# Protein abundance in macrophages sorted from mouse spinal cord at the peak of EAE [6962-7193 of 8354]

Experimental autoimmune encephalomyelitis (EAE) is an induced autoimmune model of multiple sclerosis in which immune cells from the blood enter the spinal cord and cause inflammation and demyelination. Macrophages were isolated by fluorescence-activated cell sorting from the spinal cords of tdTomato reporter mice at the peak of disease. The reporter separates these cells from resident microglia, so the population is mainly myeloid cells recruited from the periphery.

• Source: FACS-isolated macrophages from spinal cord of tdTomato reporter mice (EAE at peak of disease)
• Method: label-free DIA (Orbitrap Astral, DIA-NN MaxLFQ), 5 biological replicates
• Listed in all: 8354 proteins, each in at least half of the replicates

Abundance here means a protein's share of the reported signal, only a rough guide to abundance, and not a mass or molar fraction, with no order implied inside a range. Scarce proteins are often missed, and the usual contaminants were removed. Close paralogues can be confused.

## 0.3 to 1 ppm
• Abhd10
• Acbd6
• Adat3
• Adnp2
• Aggf1
• Aig1
• Akap1
• Amz2
• Ankrd46
• Apc
• Aplp2
• Appbp2
• Aqp1
• Arl10
• Asnsd1
• Atg16l2
• B4galt3
• Bcas1
• Bdp1
• Bicra
• Blzf1
• Bmal1
• C1galt1c1
• Ca4
• Cadm3
• Camta2
• Ccdc126
• Ccl6
• Ccl9
• Cd5
• Cdk14
• Cdk8
• Cenpm
• Cenpn
• Cenpp
• Chpt1
• Ciita
• Cnst
• Cox7a1
• Cox7a2l
• Crmp1
• Cttn
• Cyp39a1
• Dcaf12
• Dgkd
• Dolk
• Dph6
• Dpy19l3
• Dvl1
• Dvl3
• Eef1akmt4
• Eeig2
• Eif4enif1
• Enah
• Epm2aip1
• Esco1
• Etv3
• F7
• F8a1
• Fan1
• Fbxl15
• Fbxl3
• Fdft1
• Fgf2
• Fggy
• Fkbp10
• Flvcr1
• Foxo3
• Glce
• Gon4l
• Gpn2
• Gpr155
• Gpsm1
• Gpt2
• Grcc10
• Haghl
• Hapln2
• Haus8
• Hemk2
• Hivep2
• Ifrd2
• Igkv6-17
• Inip
• Ino80c
• Kdm5b
• Kdm7a
• Klf7
• Klhdc2
• Klhl11
• Krcc1
• Ksr1
• Lama4
• Lbp
• Ldaf1
• Limk2
• Lrrc20
• Maco1
• Mafk
• Marchf1
• Mcts2
• Mea1
• Med10
• Med13l
• Med25
• Mettl15
• Mettl6
• Mettl9
• Mfsd8
• Miga2
• Mlc1
• Mmaa
• Mmp25
• Mob3c
• Mospd1
• Mphosph6
• Mpv17l2
• Mrs2
• Msl1
• Mterf4
• Mto1
• Mttp
• Myo6
• Myo7a
• Nabp1
• Naf1
• Naip5
• Napb
• Nck2
• Ncoa1
• Ndel1
• Nek4
• Neu3
• Nfix
• Nmnat1
• Notch1
• Nr1h2
• Nsmce3
• Nsun4
• Otud7b
• P33monox
• Pank1
• Pank3
• Pcnx3
• Pdpn
• Pex12
• Phc2
• Phospho1
• Pinx1
• Plaur
• Pms2
• Pnpla6
• Pole
• Polg
• Poli
• Polm
• Polr2m
• Prr14
• Ptpn22
• Pvalb
• Pwwp2a
• Qser1
• Qsox1
• Rab23
• Rab34
• Rabl2
• Rc3h2
• Relt
• Rem1
• Rhbdd2
• Rlig1
• Rmdn2
• Rnf216
• Rnpc3
• Rnpepl1
• Rrm2
• Rusc2
• Rwdd2b
• Rxylt1
• S100a1
• S1pr1
• Sclt1
• Sdhaf2
• Sec61a2
• Serpina3f
• Sesn2
• Sgf29
• Slc14a1
• Slc1a4
• Slc25a14
• Slc25a40
• Slc32a1
• Smn1
• Snapc1
• Snrk
• Snrnp48
• Snx11
• Snx16
• Sparcl1
• Sqle
• Suv39h2
• Swi5
• Taf8
• Tbc1d10c
• Tdp2
• Timeless
• Tinf2
• Tmem101
• Tmem129
• Tonsl
• Topbp1
• Tpk1
• Trerf1
• Trmt10a
• Ttc17
• Ubash3a
• Ubiad1
• Ubqln2
• Ulk2
• Uqcc3
• Urm1
• Usp18
• Vcan
• Vps37b
• Wfs1
• Wrap73
• Zc3h12c
• Zc3h12d
• Zcchc17
• Zer1
• Zfp809
• Znf319
• Znf639